== Danio rerio iqgap2 – IQ motif-containing GTPase-activating protein 2 ==

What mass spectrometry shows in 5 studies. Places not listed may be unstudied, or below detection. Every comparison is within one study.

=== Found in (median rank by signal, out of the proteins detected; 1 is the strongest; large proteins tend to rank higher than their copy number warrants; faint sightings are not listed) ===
• gastrointestinal tract  rank 350 of 1700 (1 study)
• sperm  rank 700 of 4700 (1 study)
• liver  rank 750 of 5200 (1 study)
• atrium  rank 1700 of 5300 (1 study)
• ventricle  rank 1800 of 5000 (1 study)
• larval trunk  rank 2200 of 5700 (1 study)